Immunodepleted lumbar cerebrospinal fluid proteome of hospital control patients without nodding syndrome (Homo sapiens) [1-433 of 2166]

Lumbar cerebrospinal fluid was collected in a northern Ugandan hospital from seizure-free young patients who needed a lumbar puncture for reasons unrelated to nodding syndrome, an epileptic encephalopathy of East African children. Before analysis, fourteen highly abundant, mostly plasma-derived proteins such as albumin and immunoglobulins were removed with an antibody column. This brings lower-abundance brain-derived proteins into view. Peptides were quantified with isobaric tandem mass tags.

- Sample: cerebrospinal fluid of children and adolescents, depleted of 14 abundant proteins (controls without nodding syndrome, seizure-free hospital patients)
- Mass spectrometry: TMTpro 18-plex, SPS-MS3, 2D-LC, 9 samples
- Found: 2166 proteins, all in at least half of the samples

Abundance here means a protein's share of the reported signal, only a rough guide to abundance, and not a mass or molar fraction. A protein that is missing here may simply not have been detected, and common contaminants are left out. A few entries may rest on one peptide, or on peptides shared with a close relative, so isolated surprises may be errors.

Gene	Name	Share (%)
PTGDS	Prostaglandin-H2 D-isomerase	9
GC	Vitamin D-binding protein	4
B2M	Beta-2-microglobulin	3.9
C4A	Complement C4-A	3.8
HPX	Hemopexin	3.6
CST3	Cystatin-C	3
SERPING1	Plasma protease C1 inhibitor	2.4
AHSG	Alpha-2-HS-glycoprotein	1.8
SERPINA3	Alpha-1-antichymotrypsin	1.4
CP	Ceruloplasmin	1.4
GSN	Gelsolin	1.3
CFH	Complement factor H	1.2
SERPINF1	Pigment epithelium-derived factor	1.2
FN1	Fibronectin	1.1
CLU	Clusterin	1.1
ENPP2	Autotaxin	0.95
CFB	Complement factor B	0.92
APOH	Beta-2-glycoprotein 1	0.82
SERPINC1	Antithrombin-III	0.82
CHGB	Secretogranin-1	0.78
A1BG	Alpha-1B-glycoprotein	0.77
FCGBP	IgGFc-binding protein	0.74
APOE	Apolipoprotein E	0.72
KNG1	Kininogen-1	0.69
APOA4	Apolipoprotein A-IV	0.69
DKK3	Dickkopf-related protein 3	0.64
AZGP1	Zinc-alpha-2-glycoprotein	0.63
ALB	Albumin	0.62
NRCAM	Neuronal cell adhesion molecule	0.61
PLG	Plasminogen	0.59
C1R	Complement C1r subcomponent	0.58
SPARCL1	SPARC-like protein 1	0.58
NCAM1	Neural cell adhesion molecule 1	0.58
ITIH4	Inter-alpha-trypsin inhibitor heavy chain H4	0.58
C1S	Complement C1s subcomponent	0.56
C7	Complement component C7	0.55
C3	Complement C3	0.54
IGFBP7	Insulin-like growth factor-binding protein 7	0.52
CFI	Complement factor I	0.48
CLSTN1	Calsyntenin-1	0.48
C2	Complement C2	0.48
AFM	Afamin	0.47
AGT	Angiotensinogen	0.47
CNTN1	Contactin-1	0.46
RBP4	Retinol-binding protein 4	0.45
LSAMP	Limbic system-associated membrane protein	0.45
APLP1	Amyloid beta precursor like protein 1	0.44
KLK6	Kallikrein-6	0.44
FGA	Fibrinogen alpha chain	0.44
CHL1	Neural cell adhesion molecule L1-like protein	0.41
SERPINA7	Thyroxine-binding globulin	0.41
APP	Amyloid-beta precursor protein	0.39
SPP1	Osteopontin	0.38
FAM3C	Protein FAM3C	0.36
NELL2	Protein kinase C-binding protein NELL2	0.36
SOD1	Superoxide dismutase [Cu-Zn]	0.35
CLEC3B	Tetranectin	0.35
EFEMP1	EGF-containing fibulin-like extracellular matrix protein 1	0.34
LRG1	Leucine-rich alpha-2-glycoprotein	0.34
PSAP	Prosaposin	0.34
APOA2	Apolipoprotein A-II	0.34
SCG3	Secretogranin-3	0.33
TTR	Transthyretin	0.32
CNDP1	Beta-Ala-His dipeptidase	0.31
CHGA	Chromogranin-A	0.31
FBLN1	Fibulin-1	0.3
FGG	Fibrinogen gamma chain	0.3
C5	Complement C5	0.28
APOB	Apolipoprotein B-100	0.27
IGFBP6	Insulin-like growth factor-binding protein 6	0.27
CHI3L1	Chitinase-3-like protein 1	0.25
PAM	Peptidyl-glycine alpha-amidating monooxygenase	0.24
PTPRZ1	Receptor-type tyrosine-protein phosphatase zeta	0.24
TNXB	Tenascin-X	0.23
CD59	CD59 glycoprotein	0.23
F2	Prothrombin	0.22
NBL1	Neuroblastoma suppressor of tumorigenicity 1	0.21
CDH2	Cadherin-2	0.21
APOD	Apolipoprotein D	0.21
C9	Complement component C9	0.21
C6	Complement component C6	0.2
RNASE1	Ribonuclease pancreatic	0.2
NRXN3	Neurexin-3	0.19
SOD3	Extracellular superoxide dismutase [Cu-Zn]	0.19
NUCB1	Nucleobindin-1	0.19
SERPINF2	Alpha-2-antiplasmin	0.18
CTSD	Cathepsin D	0.18
TPI1	Triosephosphate isomerase	0.18
C8A	Complement component C8 alpha chain	0.18
HRG	Histidine-rich glycoprotein	0.17
C8B	Complement component C8 beta chain	0.17
VGF	Neurosecretory protein VGF	0.17
APLP2	Amyloid beta precursor like protein 2	0.17
F5	Coagulation factor V	0.17
NPC2	NPC intracellular cholesterol transporter 2	0.17
RELN	Reelin	0.17
TGFBI	Transforming growth factor-beta-induced protein ig-h3	0.17
COL1A1	Collagen alpha-1(I) chain	0.16
FGB	Fibrinogen beta chain	0.16
OGN	Mimecan	0.16
CNTN2	Contactin-2	0.15
CD163	Scavenger receptor cysteine-rich type 1 protein M130	0.15
HSPG2	Basement membrane-specific heparan sulfate proteoglycan core protein	0.15
SIRPA	Tyrosine-protein phosphatase non-receptor type substrate 1	0.15
NRXN1	Neurexin-1	0.15
LUM	Lumican	0.15
NTM	Neurotrimin	0.15
S100A9	Protein S100-A9	0.15
ITIH2	Inter-alpha-trypsin inhibitor heavy chain H2	0.14
SPARC	SPARC	0.14
PROS1	Vitamin K-dependent protein S	0.14
BTD	Biotinidase	0.14
DAG1	Dystroglycan 1	0.14
RNASE4	Ribonuclease 4	0.14
VTN	Vitronectin	0.14
BCAN	Brevican core protein	0.14
LRP1	Prolow-density lipoprotein receptor-related protein 1	0.14
ATRN	Attractin	0.13
CD99	CD99 antigen	0.13
FAT2	Protocadherin Fat 2	0.13
FSTL1	Follistatin-related protein 1	0.13
AMBP	Protein AMBP	0.13
NRXN2	Neurexin-2	0.12
KLKB1	Plasma kallikrein	0.12
ITIH1	Inter-alpha-trypsin inhibitor heavy chain H1	0.12
SERPIND1	Heparin cofactor 2	0.12
PCOLCE	Procollagen C-endopeptidase enhancer 1	0.12
PI16	Peptidase inhibitor 16	0.12
VCAM1	Vascular cell adhesion protein 1	0.12
LAMA2	Laminin subunit alpha-2	0.12
GM2A	Ganglioside GM2 activator	0.12
C1QB	Complement C1q subcomponent subunit B	0.12
SERPINI1	Neuroserpin	0.12
C4BPA	C4b-binding protein alpha chain	0.12
TF	Serotransferrin	0.11
CD14	Monocyte differentiation antigen CD14	0.11
IGFBP2	Insulin-like growth factor-binding protein 2	0.11
CACNA2D1	Voltage-dependent calcium channel subunit alpha-2/delta-1	0.11
COL6A3	Collagen alpha-3(VI) chain	0.11
SEMA7A	Semaphorin-7A	0.11
ECRG4	Augurin	0.1
GOLM1	Golgi membrane protein 1	0.1
MEGF8	Multiple epidermal growth factor-like domains protein 8	0.1
CADM3	Cell adhesion molecule 3	0.1
NPTX1	Neuronal pentraxin-1	0.1
MRC1	Macrophage mannose receptor 1	0.1
NCAN	Neurocan core protein	0.099
MMP2	72 kDa type IV collagenase	0.099
CALR	Calreticulin	0.099
SERPINA4	Kallistatin	0.098
FBN1	Fibrillin-1	0.097
SEZ6L	Seizure 6-like protein	0.096
NEO1	Neogenin	0.096
RNASET2	Ribonuclease T2	0.096
VSTM2A	V-set and transmembrane domain-containing protein 2A	0.096
IGFBP4	Insulin-like growth factor-binding protein 4	0.095
COL6A1	Collagen alpha-1(VI) chain	0.095
ECM1	Extracellular matrix protein 1	0.095
NCAM2	Neural cell adhesion molecule 2	0.095
MCAM	Cell surface glycoprotein MUC18	0.094
VCAN	Versican core protein	0.093
IGFBP5	Insulin-like growth factor-binding protein 5	0.091
NFASC	Neurofascin	0.089
NID1	Nidogen-1	0.089
LGALS3BP	Galectin-3-binding protein	0.088
COL3A1	Collagen alpha-1(III) chain	0.088
CNTNAP4	Contactin-associated protein-like 4	0.087
C1QC	Complement C1q subcomponent subunit C	0.087
CPE	Carboxypeptidase E	0.086
HSPA5	Endoplasmic reticulum chaperone BiP	0.086
CAPN11	Calpain-11	0.086
COL1A2	Collagen alpha-2(I) chain	0.085
IGSF8	Immunoglobulin superfamily member 8	0.085
PIK3IP1	Phosphoinositide-3-kinase-interacting protein 1	0.084
TCN2	Transcobalamin-2	0.083
TIMP1	Metalloproteinase inhibitor 1	0.081
TIMP2	Metalloproteinase inhibitor 2	0.081
CD44	CD44 antigen	0.081
ART3	Ecto-ADP-ribosyltransferase 3	0.08
OMG	Oligodendrocyte-myelin glycoprotein	0.08
UBB	Polyubiquitin-B	0.08
YWHAE	14-3-3 protein epsilon	0.08
ANG	Angiogenin	0.079
THBS2	Thrombospondin-2	0.078
FGFR1	Fibroblast growth factor receptor 1	0.078
ALCAM	CD166 antigen	0.076
LAMB1	Laminin subunit beta-1	0.075
LYZ	Lysozyme C	0.075
FBLN2	Fibulin-2	0.074
LMAN2	Vesicular integral-membrane protein VIP36	0.074
CD55	Complement decay-accelerating factor	0.074
DCN	Decorin	0.073
OMD	Osteomodulin	0.073
PGLYRP2	N-acetylmuramoyl-L-alanine amidase	0.072
L1CAM	Neural cell adhesion molecule L1	0.071
SERPINA6	Corticosteroid-binding globulin	0.07
TGOLN2	Trans-Golgi network integral membrane protein 2	0.07
SPOCK2	Testican-2	0.069
S100A8	Protein S100-A8	0.068
B4GAT1	Beta-1,4-glucuronyltransferase 1	0.068
SCG2	Secretogranin-2	0.067
PPIB	Peptidyl-prolyl cis-trans isomerase B	0.067
QSOX1	Sulfhydryl oxidase 1	0.066
PLTP	Phospholipid transfer protein	0.066
SERPINA5	Plasma serine protease inhibitor	0.066
PRNP	Major prion protein	0.065
NPTXR	Neuronal pentraxin receptor	0.065
HSPA8	Heat shock cognate 71 kDa protein	0.065
PENK	Proenkephalin-A	0.064
LAMC1	Laminin subunit gamma-1	0.064
PVALB	Parvalbumin alpha	0.062
SELL	L-selectin	0.062
DSP	Desmoplakin	0.061
SIAE	Sialate O-acetylesterase	0.061
SERPINA1	Alpha-1-antitrypsin	0.061
PLXDC2	Plexin domain-containing protein 2	0.061
CTSB	Cathepsin B	0.061
ITIH3	Inter-alpha-trypsin inhibitor heavy chain H3	0.06
BASP1	Brain acid soluble protein 1	0.06
AGA	N(4)-(beta-N-acetylglucosaminyl)-L-asparaginase	0.06
CTSH	Pro-cathepsin H	0.059
LCP1	Plastin-2	0.059
ARMH4	Armadillo-like helical domain-containing protein 4	0.058
HABP2	Factor VII-activating protease	0.058
THY1	Thy-1 membrane glycoprotein	0.057
ITIH5	Inter-alpha-trypsin inhibitor heavy chain H5	0.057
PLXNB2	Plexin-B2	0.056
CDH13	Cadherin-13	0.056
EPHA4	Ephrin type-A receptor 4	0.056
C8G	Complement component C8 gamma chain	0.056
WFIKKN2	WAP, Kazal, immunoglobulin, Kunitz and NTR domain-containing protein 2	0.056
PEBP4	Phosphatidylethanolamine-binding protein 4	0.056
MSN	Moesin	0.055
RARRES2	Retinoic acid receptor responder protein 2	0.055
GALNT2	Polypeptide N-acetylgalactosaminyltransferase 2	0.055
CCN3	CCN family member 3	0.055
CA1	Carbonic anhydrase 1	0.054
PON1	Serum paraoxonase/arylesterase 1	0.054
CADM4	Cell adhesion molecule 4	0.054
DNER	Delta and Notch-like epidermal growth factor-related receptor	0.054
PKM	Pyruvate kinase PKM	0.053
ALDOA	Fructose-bisphosphate aldolase A	0.053
GOT1	Aspartate aminotransferase, cytoplasmic	0.053
LTF	Lactotransferrin	0.053
IL6ST	Interleukin-6 receptor subunit beta	0.053
ROBO1	Roundabout homolog 1	0.053
CNTNAP2	Contactin-associated protein-like 2	0.053
GALNT7	N-acetylgalactosaminyltransferase 7	0.052
CHI3L2	Chitinase-3-like protein 2	0.052
SDF4	45 kDa calcium-binding protein	0.052
STMN1	Stathmin	0.051
LRRC4B	Leucine-rich repeat-containing protein 4B	0.051
CANT1	Soluble calcium-activated nucleotidase 1	0.051
PTPRS	Receptor-type tyrosine-protein phosphatase S	0.051
PGAM1	Phosphoglycerate mutase 1	0.05
NID2	Nidogen-2	0.05
GAP43	Neuromodulin	0.05
AGRN	Agrin	0.049
FUCA2	Plasma alpha-L-fucosidase	0.049
SCG5	Neuroendocrine protein 7B2	0.049
LAMP2	Lysosome-associated membrane glycoprotein 2	0.049
COL18A1	Collagen alpha-1(XVIII) chain	0.048
CD99L2	CD99 antigen-like protein 2	0.048
IGF2	Insulin-like growth factor 2	0.047
ECM2	Extracellular matrix protein 2	0.047
VIL1	Villin-1	0.047
POMGNT1	Protein O-linked-mannose beta-1,2-N-acetylglucosaminyltransferase 1	0.047
ENDOD1	Endonuclease domain-containing 1 protein	0.046
PRG4	Proteoglycan 4	0.046
RGMA	Repulsive guidance molecule A	0.046
CRTAC1	Cartilage acidic protein 1	0.045
NEGR1	Neuronal growth regulator 1	0.045
MST1	Hepatocyte growth factor-like protein	0.045
CPB2	Carboxypeptidase B2	0.044
CFHR2	Complement factor H-related protein 2	0.044
PRKCSH	Glucosidase 2 subunit beta	0.043
FETUB	Fetuin-B	0.043
APCS	Serum amyloid P-component	0.043
TALDO1	Transaldolase	0.043
LYNX1	Ly-6/neurotoxin-like protein 1	0.043
C1QA	Complement C1q subcomponent subunit A	0.042
CADM1	Cell adhesion molecule 1	0.042
SPOCK1	Testican-1	0.042
CTSC	Dipeptidyl peptidase 1	0.042
PDIA3	Protein disulfide-isomerase A3	0.041
CTSL	Procathepsin L	0.041
FLNA	Filamin-A	0.041
TKT	Transketolase	0.041
PTPRD	Receptor-type tyrosine-protein phosphatase delta	0.041
YWHAZ	14-3-3 protein zeta/delta	0.041
SEZ6	Seizure protein 6 homolog	0.041
MEGF9	Multiple epidermal growth factor-like domains protein 9	0.04
PRDX1	Peroxiredoxin-1	0.04
SPON1	Spondin-1	0.04
OPCML	Opioid-binding protein/cell adhesion molecule	0.04
F13B	Coagulation factor XIII B chain	0.04
COL12A1	Collagen alpha-1(XII) chain	0.04
ANXA2	Annexin A2	0.04
LTBP2	Latent-transforming growth factor beta-binding protein 2	0.04
PFN1	Profilin-1	0.04
CTSZ	Cathepsin Z	0.04
MDH1	Malate dehydrogenase, cytoplasmic	0.04
AEBP1	Adipocyte enhancer-binding protein 1	0.04
GGH	Gamma-glutamyl hydrolase	0.039
FRZB	Secreted frizzled-related protein 3	0.039
DPP6	A-type potassium channel modulatory protein DPP6	0.039
NRP1	Neuropilin-1	0.039
CFL1	Cofilin-1	0.039
GFRA2	GDNF family receptor alpha-2	0.038
PAPLN	Papilin	0.038
LDHB	L-lactate dehydrogenase B chain	0.038
SUSD5	Sushi domain-containing protein 5	0.037
YWHAB	14-3-3 protein beta/alpha	0.037
GLDN	Gliomedin	0.037
ALDOC	Fructose-bisphosphate aldolase C	0.037
OLFML3	Olfactomedin-like protein 3	0.037
KIT	Mast/stem cell growth factor receptor Kit	0.037
VSIG4	V-set and immunoglobulin domain-containing protein 4	0.037
THBS4	Thrombospondin-4	0.037
ADAM22	Disintegrin and metalloproteinase domain-containing protein 22	0.037
ENO1	Alpha-enolase	0.036
VSTM2B	V-set and transmembrane domain-containing protein 2B	0.036
LAMB2	Laminin subunit beta-2	0.036
LDHA	L-lactate dehydrogenase A chain	0.036
GSTP1	Glutathione S-transferase P	0.035
COLEC12	Collectin-12	0.035
PRAP1	Proline-rich acidic protein 1	0.035
CALB1	Calbindin	0.034
MEGF10	Multiple epidermal growth factor-like domains protein 10	0.034
SOD2	Superoxide dismutase [Mn], mitochondrial	0.034
MASP1	Mannan-binding lectin serine protease 1	0.034
IGFBP3	Insulin-like growth factor-binding protein 3	0.033
SCRG1	Scrapie-responsive protein 1	0.033
LTBP1	Latent-transforming growth factor beta-binding protein 1	0.033
CNTN6	Contactin-6	0.033
MOG	Myelin-oligodendrocyte glycoprotein	0.033
IGF2R	Cation-independent mannose-6-phosphate receptor	0.033
F10	Coagulation factor X	0.033
VWF	von Willebrand factor	0.033
SEZ6L2	Seizure 6-like protein 2	0.033
H2BC12	Histone H2B type 1-K	0.032
PGK1	Phosphoglycerate kinase 1	0.032
LTBP4	Latent-transforming growth factor beta-binding protein 4	0.032
DCC	Netrin receptor DCC	0.032
GOT2	Aspartate aminotransferase, mitochondrial	0.032
TAGLN	Transgelin	0.031
PTPRN2	Receptor-type tyrosine-protein phosphatase N2	0.031
GAPDH	Glyceraldehyde-3-phosphate dehydrogenase	0.031
PTPRG	Receptor-type tyrosine-protein phosphatase gamma	0.031
CEMIP	Cell migration-inducing and hyaluronan-binding protein	0.031
BSG	Basigin	0.031
TXN	Thioredoxin	0.03
ACTB	Actin, cytoplasmic 1	0.03
SPOCK3	Testican-3	0.03
VIM	Vimentin	0.03
IGHM	Immunoglobulin heavy constant mu	0.029
PPIA	Peptidyl-prolyl cis-trans isomerase A	0.029
PRRT3	Proline-rich transmembrane protein 3	0.029
VASN	Vasorin	0.029
CLSTN3	Calsyntenin-3	0.029
HSP90B1	Endoplasmin	0.029
HGFAC	Hepatocyte growth factor activator serine protease	0.029
IGKC	Immunoglobulin kappa constant	0.029
C1RL	Complement C1r subcomponent-like protein	0.029
MYH9	Myosin-9	0.029
FOLR2	Folate receptor beta	0.029
SSC5D	Soluble scavenger receptor cysteine-rich domain-containing protein SSC5D	0.029
CTBS	Di-N-acetylchitobiase	0.029
CAT	Catalase	0.028
CDH11	Cadherin-11	0.028
EFNA1	Ephrin-A1	0.028
SELENBP1	Methanethiol oxidase	0.028
PCMT1	Protein-L-isoaspartate(D-aspartate) O-methyltransferase	0.028
EEF1A1	Elongation factor 1-alpha 1	0.028
SELENOP	Selenoprotein P	0.028
PTPRF	Receptor-type tyrosine-protein phosphatase F	0.028
MAN2A1	Alpha-mannosidase 2	0.028
NPTX2	Neuronal pentraxin-2	0.028
GSR	Glutathione reductase, mitochondrial	0.028
MLEC	Malectin	0.028
CUTA	Protein CutA	0.027
FABP5	Fatty acid-binding protein 5	0.027
TMEM132C	Transmembrane protein 132C	0.027
NRP2	Neuropilin-2	0.027
SLITRK1	SLIT and NTRK-like protein 1	0.027
COL14A1	Collagen alpha-1(XIV) chain	0.027
MANBA	Beta-mannosidase	0.026
CHRDL1	Chordin-like protein 1	0.026
F12	Coagulation factor XII	0.026
CSF1R	Macrophage colony-stimulating factor 1 receptor	0.026
NPPC	C-type natriuretic peptide	0.026
CSPG4	Chondroitin sulfate proteoglycan 4	0.026
ADGRL1	Adhesion G protein-coupled receptor L1	0.026
CD109	CD109 antigen	0.026
LCN2	Neutrophil gelatinase-associated lipocalin	0.026
HYOU1	Hypoxia up-regulated protein 1	0.026
HSP90AA1	Heat shock protein HSP 90-alpha	0.026
WFDC2	WAP four-disulfide core domain protein 2	0.025
PCDH9	Protocadherin-9	0.025
TNC	Tenascin	0.025
TGFBR3	Transforming growth factor beta receptor type 3	0.025
GAS6	Growth arrest-specific protein 6	0.025
CACHD1	VWFA and cache domain-containing protein 1	0.025
CAP1	Adenylyl cyclase-associated protein 1	0.025
SERPINB1	Leukocyte elastase inhibitor	0.024
SULF2	Extracellular sulfatase Sulf-2	0.024
CPQ	Carboxypeptidase Q	0.024
SHBG	Sex hormone-binding globulin	0.024
FGL2	Fibroleukin	0.024
GDI1	Rab GDP dissociation inhibitor alpha	0.023
CTSS	Cathepsin S	0.023
ADGRL3	Adhesion G protein-coupled receptor L3	0.023
LYVE1	Lymphatic vessel endothelial hyaluronic acid receptor 1	0.023
OXT	Oxytocin-neurophysin 1	0.023
YWHAG	14-3-3 protein gamma	0.023
S100A12	Protein S100-A12	0.023
GPC1	Glypican-1	0.023
COL6A2	Collagen alpha-2(VI) chain	0.023
PTN	Pleiotrophin	0.023
ORM1	Alpha-1-acid glycoprotein 1	0.023
LGALS1	Galectin-1	0.023
CSF1	Macrophage colony-stimulating factor 1	0.023
FGFR2	Fibroblast growth factor receptor 2	0.023
MAN1A1	Mannosyl-oligosaccharide 1,2-alpha-mannosidase IA	0.023
CFD	Complement factor D	0.023
NUCB2	Nucleobindin-2	0.023
CANX	Calnexin	0.023
SLPI	Antileukoproteinase	0.022
RTN4R	Reticulon-4 receptor	0.022
CPN2	Carboxypeptidase N subunit 2	0.022
CNTN4	Contactin-4	0.022
COTL1	Coactosin-like protein	0.022
GNPTG	N-acetylglucosamine-1-phosphotransferase subunit gamma	0.022

Prostaglandin-H2 D-isomerase (beta-trace), the classic brain-derived marker of cerebrospinal fluid, leads the list. Cystatin C and a set of neural adhesion proteins such as NRCAM, NCAM1, contactin-1 and CHL1 are also prominent. Plasma carriers, complement factors and protease inhibitors that the column does not remove stay prominent, and some albumin remains after depletion. These controls were not neurologically healthy: lumbar puncture was done for conditions such as meningitis or cerebral malaria, which can add inflammatory and blood-derived proteins.